## Post-transcriptional regulator MKT1 (MKT1) in Saccharomyces cerevisiae

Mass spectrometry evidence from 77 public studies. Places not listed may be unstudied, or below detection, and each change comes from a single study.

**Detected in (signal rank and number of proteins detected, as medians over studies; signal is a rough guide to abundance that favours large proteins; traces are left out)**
* meiotic cells | #760 of 2600 (1 study)
* cultured cells | #920 of 3200 (64 studies, middle half 670 to 1300)

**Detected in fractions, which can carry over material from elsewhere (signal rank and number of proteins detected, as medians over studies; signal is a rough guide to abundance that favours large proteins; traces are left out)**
* cultured cells, 12,000 g pellet | #420 of 3600 (1 study)
* cultured cells, vacuolar membrane | #360 of 2600 (1 study)
* cultured cells, mitochondria | #400 of 3000 (3 studies, 360 to 960)
* cultured cells, 6,000 g pellet | #480 of 4000 (1 study)
* cultured cells, 24,000 g pellet | #450 of 3400 (1 study)
* cultured cells, 78,000 g pellet | #480 of 2800 (1 study)
* cultured cells, chromatin | #610 of 4300 (2 studies, 450 to 770)
* cultured cells, carbonate-washed membranes | #520 of 2900 (1 study)
* cultured cells, 3,000 g pellet | #670 of 3900 (1 study)
* cultured cells, 1,000 g pellet | #670 of 3900 (1 study)
* cultured cells, ribosomes | #500 of 1900 (1 study)
* cultured cells, soluble fraction | #570 of 2200 (2 studies, 530 to 610)
* cultured cells, insoluble fraction | #710 of 3000 (2 studies, 530 to 890)
* cultured cells, ER membranes, Rtn1 immunoisolation | #660 of 2300 (1 study)
* cultured cells, crude membranes | #890 of 3500 (1 study)

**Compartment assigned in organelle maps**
* cytosol | yeast cells

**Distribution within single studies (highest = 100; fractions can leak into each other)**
* fractions of cultured cells: ER membranes, Rtn1 immunoisolation 100, carbonate-washed membranes 82, crude membranes 47, whole 31
* fractions of cultured cells: 6,000 g pellet 100, 12,000 g pellet 89, 3,000 g pellet 78, 1,000 g pellet 70, down to cytosol 24

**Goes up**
* 37 °C for 30 min then recovery at 25 °C vs 25 °C — soluble fraction of Saccharomyces cerevisiae cultures — 2.7× (n=3)
* 30 min recovery vs YPE growth, wild type — Saccharomyces cerevisiae cells — 2.4× (n=3)
* 2 h recovery vs YPE growth, wild type — Saccharomyces cerevisiae cells — 4.8× (n=3)
* oleate vs glucose as carbon source — whole cells of Saccharomyces cerevisiae strain BY4741 — quantified only in oleate (n=4)

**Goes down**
* 42 °C for 30 min vs 25 °C — soluble fraction of Saccharomyces cerevisiae cultures — 5.1× (n=6)
* ups1Δ vs wild type — Saccharomyces cerevisiae cells grown in synthetic complete glucose medium — 1.5× (n=4)
* 41°C for 4 h vs 25°C, in wild-type — Saccharomyces cerevisiae BY4741 cells grown in YPD — 2× (n=3)
* 2 h glycerol at 37°C vs glucose, wild type — Saccharomyces cerevisiae BY4741 cells — 6.3× (n=4)
* desiccated and rehydrated soluble fraction vs total lysate — clarified lysate of Saccharomyces cerevisiae BY4742 cells from log-phase culture — 2.1× (n=3)
* 37 °C vs 23 °C in wild type — mitochondria isolated from Saccharomyces cerevisiae YPH499 cells — 1.5× (n=4)

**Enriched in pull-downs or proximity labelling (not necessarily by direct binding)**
* NLS-GFP-VHL pull-down vs Flag-VHL control pull-down — anti-GFP pull-downs from Saccharomyces cerevisiae cells expressing VHL — 2.2× (n=4)
* wild-type uS5-FTP pull-down vs FTP alone — FTP affinity purifications from Saccharomyces cerevisiae cells — quantified only in uS5 wild type (n=4)

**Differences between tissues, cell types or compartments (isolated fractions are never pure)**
* Elo3-isolated ER membranes vs whole cell lysate — Saccharomyces cerevisiae cells expressing Elo3 bait grown in SCD complete medium — 3.5× higher (n=3)
* Rtn1-isolated ER membranes vs whole cell lysate — Saccharomyces cerevisiae cells expressing Rtn1 bait grown in SCD complete medium — 3.2× higher (n=3)

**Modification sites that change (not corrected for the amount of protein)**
* S125 phosphorylation (P40850): nitrogen starvation vs exponential growth, wild type — Saccharomyces cerevisiae wild-type cells grown in synthetic dextrose complete medium — 3.4× lower (n=6)
* S358 phosphorylation (P40850): nitrogen starvation vs exponential growth, wild type — Saccharomyces cerevisiae wild-type cells grown in synthetic dextrose complete medium — 1.5× lower (n=6)
* S371 phosphorylation (P40850): nitrogen starvation vs exponential growth, wild type — Saccharomyces cerevisiae wild-type cells grown in synthetic dextrose complete medium — 1.7× lower (n=6)
* S8 phosphorylation (P40850): rapamycin for 1 h vs untreated, in npr1 deletion cells — Saccharomyces cerevisiae cells grown in synthetic dextrose complete medium — 2.2× lower (n=3)
* S8 phosphorylation (P40850): nitrogen starvation vs exponential growth, wild type — Saccharomyces cerevisiae wild-type cells grown in synthetic dextrose complete medium — 24× lower (n=6)
* T123 phosphorylation (P40850): nitrogen starvation vs exponential growth, wild type — Saccharomyces cerevisiae wild-type cells grown in synthetic dextrose complete medium — 2.4× lower (n=6)